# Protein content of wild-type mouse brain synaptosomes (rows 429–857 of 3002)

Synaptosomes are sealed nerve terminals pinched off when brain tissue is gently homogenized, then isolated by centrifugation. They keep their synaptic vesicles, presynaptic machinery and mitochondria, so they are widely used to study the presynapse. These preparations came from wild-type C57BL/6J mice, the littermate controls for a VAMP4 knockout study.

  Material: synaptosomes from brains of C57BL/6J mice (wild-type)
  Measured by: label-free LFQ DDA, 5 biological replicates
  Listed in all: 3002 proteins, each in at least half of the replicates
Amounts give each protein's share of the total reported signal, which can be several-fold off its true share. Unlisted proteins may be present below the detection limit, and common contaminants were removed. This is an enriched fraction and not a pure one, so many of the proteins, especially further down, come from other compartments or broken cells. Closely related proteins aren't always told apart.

rank,symbol,name,abundance (%)
429,Pfn2,Profilin-2,0.033
430,Etfb,Electron transfer flavoprotein subunit beta,0.033
431,Adam22,Disintegrin and metalloproteinase domain-containing protein 22,0.033
432,Sh3glb2,Endophilin-B2,0.033
433,Cct8,T-complex protein 1 subunit theta,0.033
434,Pi4ka,Phosphatidylinositol 4-kinase alpha,0.033
435,Dctn2,Dynactin subunit 2,0.032
436,Cltb,Clathrin light chain B,0.032
437,Atp5f1e,"ATP synthase F(1) complex subunit epsilon, mitochondrial",0.032
438,Kif5c,Kinesin heavy chain isoform 5C,0.032
439,Syne1,Nesprin-1,0.032
440,Vapa,Vesicle-associated membrane protein-associated protein A,0.032
441,Gprin1,G protein-regulated inducer of neurite outgrowth 1,0.032
442,Ndufb4,NADH dehydrogenase [ubiquinone] 1 beta subcomplex subunit 4,0.031
443,Hras,GTPase HRas,0.031
444,Iars2,"Isoleucine--tRNA ligase, mitochondrial",0.031
445,Gdap1,Ganglioside-induced differentiation-associated protein 1,0.031
446,Ran,GTP-binding nuclear protein Ran,0.031
447,Ndufb5,"NADH dehydrogenase [ubiquinone] 1 beta subcomplex subunit 5, mitochondrial",0.031
448,Dnm3,Dynamin-3,0.031
449,Mapre3,Microtubule-associated protein RP/EB family member 3,0.031
450,Lasp1,LIM and SH3 domain protein 1,0.031
451,Ctbp1,C-terminal-binding protein 1,0.031
452,Rab7a,Ras-related protein Rab-7a,0.031
453,Ap3b2,AP-3 complex subunit beta-2,0.031
454,Nrxn1,Neurexin-1,0.031
455,Otub1,Ubiquitin thioesterase OTUB1,0.031
456,Rab3c,Ras-related protein Rab-3C,0.031
457,Uqcrh,"Cytochrome b-c1 complex subunit 6, mitochondrial",0.031
458,Acaa2,"3-ketoacyl-CoA thiolase, mitochondrial",0.031
459,Grm3,Metabotropic glutamate receptor 3,0.03
460,Atp8a1,Phospholipid-transporting ATPase IA,0.03
461,Ndufb11,"NADH dehydrogenase [ubiquinone] 1 beta subcomplex subunit 11, mitochondrial",0.03
462,Ggt7,Glutathione hydrolase 7,0.03
463,Synpo,Synaptopodin,0.03
464,Efhd2,EF-hand domain-containing protein D2,0.03
465,Pdxk,Pyridoxal kinase,0.03
466,Pak1,Serine/threonine-protein kinase PAK 1,0.03
467,Ak1,Adenylate kinase isoenzyme 1,0.03
468,Dbn1,Drebrin,0.03
469,Crym,Ketimine reductase mu-crystallin,0.03
470,Glo1,Lactoylglutathione lyase,0.03
471,Actr1a,Alpha-centractin,0.03
472,Ndufs5,NADH dehydrogenase [ubiquinone] iron-sulfur protein 5,0.03
473,Cttn,Src substrate cortactin,0.03
474,Dbi,Acyl-CoA-binding protein,0.03
475,Hist1h2bp/H2bc12/H2bc4/…,Histone H2B type 1-P,0.03
476,Atp5me,"ATP synthase F(0) complex subunit e, mitochondrial",0.029
477,Dpp10,Inactive dipeptidyl peptidase 10,0.029
478,Omg,Oligodendrocyte-myelin glycoprotein,0.029
479,Auh,"Methylglutaconyl-CoA hydratase, mitochondrial",0.029
480,Coro1c,Coronin-1C,0.029
481,Cct5,T-complex protein 1 subunit epsilon,0.029
482,Ndufc2,NADH dehydrogenase [ubiquinone] 1 subunit C2,0.029
483,Ctnnd2,Catenin delta-2,0.029
484,Ube2n,Ubiquitin-conjugating enzyme E2 N,0.029
485,Fth1,Ferritin heavy chain,0.029
486,Cyrib,CYFIP-related Rac1 interactor B,0.029
487,Pfn1,Profilin-1,0.029
488,Rala,Ras-related protein Ral-A,0.028
489,L1cam,Neural cell adhesion molecule L1,0.028
490,Vat1l,Synaptic vesicle membrane protein VAT-1 homolog-like,0.028
491,Lrp1,Prolow-density lipoprotein receptor-related protein 1,0.028
492,Rab5c,Ras-related protein Rab-5C,0.028
493,Add2,Beta-adducin,0.028
494,Calb2,Calretinin,0.028
495,Syngr1,Synaptogyrin-1,0.028
496,Ndufb7,NADH dehydrogenase [ubiquinone] 1 beta subcomplex subunit 7,0.028
497,Ndufs7,"NADH dehydrogenase [ubiquinone] iron-sulfur protein 7, mitochondrial",0.028
498,Iqsec1,IQ motif and SEC7 domain-containing protein 1,0.028
499,Epb41l2,Band 4.1-like protein 2,0.027
500,Phyhipl,Phytanoyl-CoA hydroxylase-interacting protein-like,0.027
501,Camk2d,Calcium/calmodulin-dependent protein kinase type II subunit delta,0.027
502,Camk2g,Calcium/calmodulin-dependent protein kinase type II subunit gamma,0.027
503,Cbr1,Carbonyl reductase [NADPH] 1,0.027
504,Ndufa7,NADH dehydrogenase [ubiquinone] 1 alpha subcomplex subunit 7,0.027
505,Gnaz,Guanine nucleotide-binding protein G(z) subunit alpha,0.027
506,Macf1,"Microtubule-actin cross-linking factor 1, isoforms 1/2/3/4",0.027
507,Arl8a,ADP-ribosylation factor-like protein 8A,0.027
508,Tst,Thiosulfate sulfurtransferase,0.027
509,Slc2a3,"Solute carrier family 2, facilitated glucose transporter member 3",0.027
510,Uqcr10,Cytochrome b-c1 complex subunit 9,0.027
511,Sgip1,SH3-containing GRB2-like protein 3-interacting protein 1,0.027
512,Psat1,Phosphoserine aminotransferase,0.027
513,Dstn,Destrin,0.027
514,Pygm,"Glycogen phosphorylase, muscle form",0.027
515,Ppfia3,Liprin-alpha-3,0.027
516,Dlg1,Disks large homolog 1,0.027
517,Tln2,Talin-2,0.027
518,Psd3,PH and SEC7 domain-containing protein 3,0.026
519,Mtnd4,NADH-ubiquinone oxidoreductase chain 4,0.026
520,Ndufs4,"NADH dehydrogenase [ubiquinone] iron-sulfur protein 4, mitochondrial",0.026
521,Cadm4,Cell adhesion molecule 4,0.026
522,Lancl2,LanC-like protein 2,0.026
523,Phgdh,D-3-phosphoglycerate dehydrogenase,0.026
524,Pip5k1c,Phosphatidylinositol 4-phosphate 5-kinase type-1 gamma,0.026
525,Arpc4,Actin-related protein 2/3 complex subunit 4,0.026
526,Kgd4,Alpha-ketoglutarate dehydrogenase component 4,0.026
527,Rgs7,Regulator of G-protein signaling 7,0.026
528,Kcnab2,Voltage-gated potassium channel subunit beta-2,0.026
529,Afg3l2,Mitochondrial inner membrane m-AAA protease component AFG3L2,0.026
530,Gpr158,Metabotropic glycine receptor,0.026
531,Gstm5,Glutathione S-transferase Mu 5,0.025
532,Tnr,Tenascin-R,0.025
533,Marcks,Myristoylated alanine-rich C-kinase substrate,0.025
534,Caskin1,Caskin-1,0.025
535,Sfxn1,Sideroflexin-1,0.025
536,Chchd6,MICOS complex subunit Mic25,0.025
537,Ptprd,Receptor-type tyrosine-protein phosphatase delta,0.025
538,Hist1h2ap/Hist1h2ao/Hist1h2an/…,Histone H2A type 1-P,0.025
539,Acsbg1,Long-chain-fatty-acid--CoA ligase ACSBG1,0.025
540,Dclk1,Serine/threonine-protein kinase DCLK1,0.025
541,Etfdh,"Electron transfer flavoprotein-ubiquinone oxidoreductase, mitochondrial",0.025
542,Ank3,Ankyrin-3,0.025
543,Atp5pf,"ATP synthase peripheral stalk subunit F6, mitochondrial",0.025
544,Ndufa11,NADH dehydrogenase [ubiquinone] 1 alpha subcomplex subunit 11,0.025
545,Me3,"NADP-dependent malic enzyme, mitochondrial",0.025
546,Gdap1l1,Ganglioside-induced differentiation-associated protein 1-like 1,0.025
547,Mpc2,Mitochondrial pyruvate carrier 2,0.025
548,Aifm1,"Apoptosis-inducing factor 1, mitochondrial",0.024
549,Nt5dc3,5'-nucleotidase domain-containing protein 3,0.024
550,Ndrg1,Protein NDRG1,0.024
551,Akr1a1,Aldo-keto reductase family 1 member A1,0.024
552,Prnp,Major prion protein,0.024
553,Csrp1,Cysteine and glycine-rich protein 1,0.024
554,Csnk2a1,Casein kinase II subunit alpha,0.024
555,Tcp1,T-complex protein 1 subunit alpha,0.024
556,Scrn1,Secernin-1,0.024
557,Napa,Alpha-soluble NSF attachment protein,0.024
558,Anks1b,Ankyrin repeat and sterile alpha motif domain-containing protein 1B,0.024
559,Shank3,SH3 and multiple ankyrin repeat domains protein 3,0.024
560,Cct6a,T-complex protein 1 subunit zeta,0.024
561,Lin7a,Protein lin-7 homolog A,0.024
562,Ak4,"Adenylate kinase 4, mitochondrial",0.024
563,Lap3,Cytosol aminopeptidase,0.024
564,Prep,Prolyl endopeptidase,0.023
565,Icam5,Intercellular adhesion molecule 5,0.023
566,Kiaa1671,Uncharacterized protein KIAA1671,0.023
567,Prrt2,Proline-rich transmembrane protein 2,0.023
568,Ndrg3,Protein NDRG3,0.023
569,Ncald,Neurocalcin-delta,0.023
570,Ctsd,Cathepsin D,0.023
571,Mpp2,MAGUK p55 subfamily member 2,0.023
572,Agk,"Acylglycerol kinase, mitochondrial",0.023
573,Acad9,"Complex I assembly factor ACAD9, mitochondrial",0.023
574,Syngr3,Synaptogyrin-3,0.023
575,Grin1,"Glutamate receptor ionotropic, NMDA 1",0.023
576,Flot1,Flotillin-1,0.023
577,Cnrip1,CB1 cannabinoid receptor-interacting protein 1,0.023
578,Grin2b,"Glutamate receptor ionotropic, NMDA 2B",0.023
579,Oat,"Ornithine aminotransferase, mitochondrial",0.023
580,Apoo,MICOS complex subunit Mic26,0.023
581,Ap3d1,AP-3 complex subunit delta-1,0.022
582,Gnas,Guanine nucleotide-binding protein G(s) subunit alpha isoforms short,0.022
583,Ppp2r2a,Serine/threonine-protein phosphatase 2A 55 kDa regulatory subunit B alpha isoform,0.022
584,Cct7,T-complex protein 1 subunit eta,0.022
585,Git1,ARF GTPase-activating protein GIT1,0.022
586,Fabp3,"Fatty acid-binding protein, heart",0.022
587,Cox7a2,"Cytochrome c oxidase subunit 7A2, mitochondrial",0.022
588,Alcam,CD166 antigen,0.022
589,Myo18a,Unconventional myosin-XVIIIa,0.022
590,Ndufa2,NADH dehydrogenase [ubiquinone] 1 alpha subcomplex subunit 2,0.022
591,Gng3,Guanine nucleotide-binding protein G(I)/G(S)/G(O) subunit gamma-3,0.022
592,Maob,Amine oxidase [flavin-containing] B,0.022
593,Akap5,A-kinase anchor protein 5,0.022
594,Gad1,Glutamate decarboxylase 1,0.022
595,Ttyh1,Protein tweety homolog 1,0.021
596,Cct4,T-complex protein 1 subunit delta,0.021
597,Ndufab1,"Acyl carrier protein, mitochondrial",0.021
598,Slc32a1,Vesicular inhibitory amino acid transporter,0.021
599,Idh1,Isocitrate dehydrogenase [NADP] cytoplasmic,0.021
600,Cpe,Carboxypeptidase E,0.021
601,Rhob,Rho-related GTP-binding protein RhoB,0.021
602,Nrxn3,Neurexin-3,0.021
603,Rdx,Radixin,0.021
604,Nherf1,Na(+)/H(+) exchange regulatory cofactor NHE-RF1,0.021
605,Tomm40,Mitochondrial import receptor subunit TOM40 homolog,0.021
606,Lrrc7,Leucine-rich repeat-containing protein 7,0.021
607,Itpr1,"Inositol 1,4,5-trisphosphate-gated calcium channel ITPR1",0.021
608,Ly6h,Lymphocyte antigen 6H,0.02
609,Glod4,Glyoxalase domain-containing protein 4,0.02
610,Gk,Glycerol kinase,0.02
611,Ndufa3,NADH dehydrogenase [ubiquinone] 1 alpha subcomplex subunit 3,0.02
612,Septin9,Septin-9,0.02
613,Gnb5,Guanine nucleotide-binding protein subunit beta-5,0.02
614,P4hb,Protein disulfide-isomerase,0.02
615,Mgll,Monoglyceride lipase,0.02
616,Maoa,Amine oxidase [flavin-containing] A,0.02
617,Ilk,Scaffold protein ILK,0.02
618,Slc4a10,Sodium-driven chloride bicarbonate exchanger,0.02
619,Ganab,Neutral alpha-glucosidase AB,0.02
620,Dnaja2,DnaJ homolog subfamily A member 2,0.02
621,Atl1,Atlastin-1,0.019
622,Aldh1b1,"Aldehyde dehydrogenase X, mitochondrial",0.019
623,Rufy3,Protein RUFY3,0.019
624,Myh9,Myosin-9,0.019
625,Flot2,Flotillin-2,0.019
626,Ogt,UDP-N-acetylglucosamine--peptide N-acetylglucosaminyltransferase 110 kDa subunit,0.019
627,Mtarc2,Mitochondrial amidoxime reducing component 2,0.019
628,Atp6v1f,V-type proton ATPase subunit F,0.019
629,Cpne6,Copine-6,0.019
630,Gfap,Glial fibrillary acidic protein,0.019
631,Actr1b,Beta-centractin,0.019
632,Ivd,"Isovaleryl-CoA dehydrogenase, mitochondrial",0.019
633,Kif21a,Kinesin-like protein KIF21A,0.019
634,Vat1,Synaptic vesicle membrane protein VAT-1 homolog,0.019
635,Nefh,Neurofilament heavy polypeptide,0.019
636,Sdhc,"Succinate dehydrogenase cytochrome b560 subunit, mitochondrial",0.019
637,Kpnb1,Importin subunit beta-1,0.019
638,Scamp1,Secretory carrier-associated membrane protein 1,0.019
639,Phyhip,Phytanoyl-CoA hydroxylase-interacting protein,0.018
640,Ppa2,"Inorganic pyrophosphatase 2, mitochondrial",0.018
641,Slc8a1,Sodium/calcium exchanger 1,0.018
642,Mcu,"Calcium uniporter protein, mitochondrial",0.018
643,Pgrmc1,Membrane-associated progesterone receptor component 1,0.018
644,Pccb,"Propionyl-CoA carboxylase beta chain, mitochondrial",0.018
645,Ppp1r7,Protein phosphatase 1 regulatory subunit 7,0.018
646,Madd,MAP kinase-activating death domain protein,0.018
647,Cmpk1,UMP-CMP kinase,0.018
648,Cryab,Alpha-crystallin B chain,0.018
649,Acot9/Acot10,"Acyl-coenzyme A thioesterase 9, mitochondrial",0.018
650,Ppa1,Inorganic pyrophosphatase,0.018
651,Hepacam,Hepatic and glial cell adhesion molecule,0.018
652,Asrgl1,Isoaspartyl peptidase/L-asparaginase,0.018
653,Ppp3r1,Calcineurin subunit B type 1,0.018
654,Dnm2,Dynamin-2,0.018
655,Bsg,Basigin,0.018
656,Pgm2l1,"Glucose 1,6-bisphosphate synthase",0.018
657,Aars1,"Alanine--tRNA ligase, cytoplasmic",0.018
658,Cdh2,Cadherin-2,0.018
659,Aqp4,Aquaporin-4,0.018
660,Hibadh,"3-hydroxyisobutyrate dehydrogenase, mitochondrial",0.018
661,Ndufb3,NADH dehydrogenase [ubiquinone] 1 beta subcomplex subunit 3,0.018
662,Mff,Mitochondrial fission factor,0.018
663,Arhgap1,Rho GTPase-activating protein 1,0.018
664,Ak3,"GTP:AMP phosphotransferase AK3, mitochondrial",0.018
665,Slc6a17,Sodium-dependent neutral amino acid transporter SLC6A17,0.018
666,Wasf1,Actin-binding protein WASF1,0.018
667,Rap2b,Ras-related protein Rap-2b,0.018
668,Ndufb6,NADH dehydrogenase [ubiquinone] 1 beta subcomplex subunit 6,0.017
669,Bphl,Serine hydrolase BPHL,0.017
670,Abi1,Abl interactor 1,0.017
671,Slc12a2,Solute carrier family 12 member 2,0.017
672,Tspan2,Tetraspanin-2,0.017
673,Dync1li1,Cytoplasmic dynein 1 light intermediate chain 1,0.017
674,Rhog,Rho-related GTP-binding protein RhoG,0.017
675,Arfgap1,ADP-ribosylation factor GTPase-activating protein 1,0.017
676,Mthfd1l,"Monofunctional C1-tetrahydrofolate synthase, mitochondrial",0.017
677,Ppp1r9b,Neurabin-2,0.017
678,Acot13,Acyl-coenzyme A thioesterase 13,0.017
679,Cyb5r3,NADH-cytochrome b5 reductase 3,0.017
680,Shank1,SH3 and multiple ankyrin repeat domains protein 1,0.017
681,Necap1,Adaptin ear-binding coat-associated protein 1,0.017
682,Nsfl1c,NSFL1 cofactor p47,0.017
683,Hpcal4,Hippocalcin-like protein 4,0.017
684,Cask,Peripheral plasma membrane protein CASK,0.017
685,Cndp2,Cytosolic non-specific dipeptidase,0.017
686,Gria3,Glutamate receptor 3,0.017
687,Psma1,Proteasome subunit alpha type-1,0.017
688,Adam23,Disintegrin and metalloproteinase domain-containing protein 23,0.017
689,Ppp3cb,Serine/threonine-protein phosphatase 2B catalytic subunit beta isoform,0.017
690,Vps26b,Vacuolar protein sorting-associated protein 26B,0.017
691,Rims1,Regulating synaptic membrane exocytosis protein 1,0.017
692,Kiaa0513,Uncharacterized protein KIAA0513,0.017
693,Ahcy,Adenosylhomocysteinase,0.017
694,Ptprs,Receptor-type tyrosine-protein phosphatase S,0.017
695,Fech,"Ferrochelatase, mitochondrial",0.017
696,Slc25a1,"Tricarboxylate transport protein, mitochondrial",0.017
697,Tmod2,Tropomodulin-2,0.017
698,Pura,Transcriptional activator protein Pur-alpha,0.017
699,Clasp2,CLIP-associating protein 2,0.016
700,Rogdi,Protein rogdi homolog,0.016
701,Rock2,Rho-associated protein kinase 2,0.016
702,Dnaja1,DnaJ homolog subfamily A member 1,0.016
703,Kif2a,Kinesin-like protein KIF2A,0.016
704,Gpd1l,Glycerol-3-phosphate dehydrogenase 1-like protein,0.016
705,Arpc3,Actin-related protein 2/3 complex subunit 3,0.016
706,Cntnap2,Contactin-associated protein-like 2,0.016
707,Vapb,Vesicle-associated membrane protein-associated protein B,0.016
708,Plxna4,Plexin-A4,0.016
709,Pafah1b2,Platelet-activating factor acetylhydrolase IB subunit alpha2,0.016
710,Arpc5l,Actin-related protein 2/3 complex subunit 5-like protein,0.016
711,Tpt1,Translationally-controlled tumor protein,0.016
712,Syt2,Synaptotagmin-2,0.016
713,Gmfb,Glia maturation factor beta,0.016
714,Septin2,Septin-2,0.016
715,Pcbp1,Poly(rC)-binding protein 1,0.016
716,H3-3a/H3c2/H3c1/…,Histone H3.3,0.016
717,Atad3a,ATPase family AAA domain-containing protein 3A,0.016
718,Psma7,Proteasome subunit alpha type-7,0.016
719,Txn,Thioredoxin,0.016
720,Sbf1,Myotubularin-related protein 5,0.016
721,Akr1b1,Aldo-keto reductase family 1 member B1,0.016
722,Scamp5,Secretory carrier-associated membrane protein 5,0.015
723,Fahd2a,"Oxaloacetate tautomerase Fahd2a, mitochondrial",0.015
724,Atp1b3,Sodium/potassium-transporting ATPase subunit beta-3,0.015
725,Septin4,Septin-4,0.015
726,Ube2v2,Ubiquitin-conjugating enzyme E2 variant 2,0.015
727,Atp5mk,"ATP synthase F(0) complex subunit k, mitochondrial",0.015
728,Trap1,"Heat shock protein 75 kDa, mitochondrial",0.015
729,Mtatp8,ATP synthase F(0) complex subunit 8,0.015
730,Naxd,ATP-dependent (S)-NAD(P)H-hydrate dehydratase,0.015
731,Sccpdh,Saccharopine dehydrogenase-like oxidoreductase,0.015
732,Mapre2,Microtubule-associated protein RP/EB family member 2,0.015
733,Mtch1,Mitochondrial carrier homolog 1,0.015
734,Mobp,Myelin-associated oligodendrocyte basic protein,0.015
735,Rab35,Ras-related protein Rab-35,0.015
736,Shank2,SH3 and multiple ankyrin repeat domains protein 2,0.015
737,Acsf2,"Medium-chain acyl-CoA ligase ACSF2, mitochondrial",0.015
738,Unc13a,Protein unc-13 homolog A,0.015
739,Gpx4,Phospholipid hydroperoxide glutathione peroxidase GPX4,0.015
740,Anxa5,Annexin A5,0.015
741,Bpnt1,"3'(2'),5'-bisphosphate nucleotidase 1",0.015
742,Klc1,Kinesin light chain 1,0.015
743,Prkce,Protein kinase C epsilon type,0.015
744,Tprg1l,Tumor protein p63-regulated gene 1-like protein,0.015
745,Pip4k2b,Phosphatidylinositol 5-phosphate 4-kinase type-2 beta,0.015
746,Gphn,Gephyrin,0.015
747,Eci1,"Enoyl-CoA delta isomerase 1, mitochondrial",0.015
748,Usp9x,Ubiquitin carboxyl-terminal hydrolase 9X,0.015
749,Mtnd5,NADH-ubiquinone oxidoreductase chain 5,0.015
750,Exog,"Nuclease EXOG, mitochondrial",0.015
751,Pacs1,Phosphofurin acidic cluster sorting protein 1,0.015
752,Pea15,Astrocytic phosphoprotein PEA-15,0.015
753,Hint2,Adenosine 5'-monophosphoramidase HINT2,0.015
754,Esd,S-formylglutathione hydrolase,0.015
755,Gpd1,"Glycerol-3-phosphate dehydrogenase [NAD(+)], cytoplasmic",0.015
756,Ppid,Peptidyl-prolyl cis-trans isomerase D,0.015
757,Eif4a1,Eukaryotic initiation factor 4A-I,0.014
758,Crip2,Cysteine-rich protein 2,0.014
759,Dlg3,Disks large homolog 3,0.014
760,Syt7,Synaptotagmin-7,0.014
761,Impa1,Inositol monophosphatase 1,0.014
762,Myo1d,Unconventional myosin-Id,0.014
763,Gna13,Guanine nucleotide-binding protein subunit alpha-13,0.014
764,Add3,Gamma-adducin,0.014
765,Pdcd6ip,Programmed cell death 6-interacting protein,0.014
766,Tmem65,Transmembrane protein 65,0.014
767,Mtnd1,NADH-ubiquinone oxidoreductase chain 1,0.014
768,Cotl1,Coactosin-like protein,0.014
769,Hdhd2,Haloacid dehalogenase-like hydrolase domain-containing protein 2,0.014
770,Skt,Sickle tail protein,0.014
771,Ndufb1,NADH dehydrogenase [ubiquinone] 1 beta subcomplex subunit 1,0.014
772,Nbea,Neurobeachin,0.014
773,Pdxp,Chronophin,0.014
774,Rasal1,RasGAP-activating-like protein 1,0.014
775,Prkar2a,cAMP-dependent protein kinase type II-alpha regulatory subunit,0.014
776,Abr,Active breakpoint cluster region-related protein,0.014
777,Hprt1,Hypoxanthine-guanine phosphoribosyltransferase,0.014
778,Gabra1,Gamma-aminobutyric acid receptor subunit alpha-1,0.014
779,Mfn2,Mitofusin-2,0.014
780,Myl6,Myosin light polypeptide 6,0.014
781,Nme2,Nucleoside diphosphate kinase B,0.014
782,Mtpn,Myotrophin,0.014
783,Nap1l1,Nucleosome assembly protein 1-like 1,0.014
784,Kcna2,Potassium voltage-gated channel subfamily A member 2,0.014
785,Snap47,Synaptosomal-associated protein 47,0.014
786,Sars1,"Serine--tRNA ligase, cytoplasmic",0.014
787,Me2,"NAD-dependent malic enzyme, mitochondrial",0.014
788,Hadh,"Hydroxyacyl-coenzyme A dehydrogenase, mitochondrial",0.013
789,Ociad1,OCIA domain-containing protein 1,0.013
790,Wdr37,WD repeat-containing protein 37,0.013
791,Myl12b/Myl9,Myosin regulatory light chain 12B,0.013
792,Tom1l2,TOM1-like protein 2,0.013
793,Scn2b,Sodium channel regulatory subunit beta-2,0.013
794,Cspg5,Chondroitin sulfate proteoglycan 5,0.013
795,Fam162a,Protein FAM162A,0.013
796,Hagh,"Hydroxyacylglutathione hydrolase, mitochondrial",0.013
797,Agap2,"Arf-GAP with GTPase, ANK repeat and PH domain-containing protein 2",0.013
798,Rab1b,Ras-related protein Rab-1B,0.013
799,Dlgap2,Disks large-associated protein 2,0.013
800,Acat2,"Acetyl-CoA acetyltransferase, cytosolic",0.013
801,St13,Hsc70-interacting protein,0.013
802,Vps29,Vacuolar protein sorting-associated protein 29,0.013
803,Hibch,"3-hydroxyisobutyryl-CoA hydrolase, mitochondrial",0.013
804,Ermn,Ermin,0.013
805,Slc25a25,Mitochondrial adenyl nucleotide antiporter SLC25A25,0.012
806,Coro2b,Coronin-2B,0.012
807,Adh5,Alcohol dehydrogenase class-3,0.012
808,Dync1i1,Cytoplasmic dynein 1 intermediate chain 1,0.012
809,Cops4,COP9 signalosome complex subunit 4,0.012
810,Dynlrb1,Dynein light chain roadblock-type 1,0.012
811,Dlgap3,Disks large-associated protein 3,0.012
812,Nlgn3,Neuroligin-3,0.012
813,Ahcyl2,Putative adenosylhomocysteinase 3,0.012
814,Ctsb,Cathepsin B,0.012
815,Cd47,Leukocyte surface antigen CD47,0.012
816,Stx12,Syntaxin-12,0.012
817,Rpn1,Dolichyl-diphosphooligosaccharide--protein glycosyltransferase subunit 1,0.012
818,Gabrb3,Gamma-aminobutyric acid receptor subunit beta-3,0.012
819,Aldh4a1,"Delta-1-pyrroline-5-carboxylate dehydrogenase, mitochondrial",0.012
820,Gria1,Glutamate receptor 1,0.012
821,Vamp1,Vesicle-associated membrane protein 1,0.012
822,Ppm1h,Protein phosphatase 1H,0.012
823,Scn3a,Sodium channel protein type 3 subunit alpha,0.012
824,Trio,Triple functional domain protein,0.012
825,Hacd3,Very-long-chain (3R)-3-hydroxyacyl-CoA dehydratase 3,0.012
826,Olfm1,Noelin,0.012
827,Gng2,Guanine nucleotide-binding protein G(I)/G(S)/G(O) subunit gamma-2,0.012
828,Hsd17b10,3-hydroxyacyl-CoA dehydrogenase type-2,0.012
829,Clic4,Chloride intracellular channel protein 4,0.012
830,Plpp3,Phospholipid phosphatase 3,0.012
831,Acadvl,"Very long-chain specific acyl-CoA dehydrogenase, mitochondrial",0.012
832,Actn2,Alpha-actinin-2,0.011
833,Astn1,Astrotactin-1,0.011
834,Ola1,Obg-like ATPase 1,0.011
835,Rhot1,Mitochondrial Rho GTPase 1,0.011
836,Dnajc11,DnaJ homolog subfamily C member 11,0.011
837,Aldh1a1,Aldehyde dehydrogenase 1A1,0.011
838,Map4,Microtubule-associated protein 4,0.011
839,Ptges3,Prostaglandin E synthase 3,0.011
840,Cacna2d3,Voltage-dependent calcium channel subunit alpha-2/delta-3,0.011
841,Sorbs2,Sorbin and SH3 domain-containing protein 2,0.011
842,Pde10a,"cAMP and cAMP-inhibited cGMP 3',5'-cyclic phosphodiesterase 10A",0.011
843,Tpm1,Tropomyosin alpha-1 chain,0.011
844,Psmb2,Proteasome subunit beta type-2,0.011
845,Ociad2,OCIA domain-containing protein 2,0.011
846,Calb1,Calbindin,0.011
847,Shmt2,"Serine hydroxymethyltransferase, mitochondrial",0.011
848,C1qbp,"Complement component 1 Q subcomponent-binding protein, mitochondrial",0.011
849,Ube2o,(E3-independent) E2 ubiquitin-conjugating enzyme UBE2O,0.011
850,Prxl2a,Peroxiredoxin-like 2A,0.011
851,Ndrg4,Protein NDRG4,0.011
852,Diras2,GTP-binding protein Di-Ras2,0.011
853,Mtx2,Metaxin-2,0.011
854,Ppp5c,Serine/threonine-protein phosphatase 5,0.011
855,Map1lc3a,Microtubule-associated protein 1 light chain 3 alpha,0.011
856,Ntrk2,BDNF/NT-3 growth factors receptor,0.011
857,Arf5,ADP-ribosylation factor 5,0.011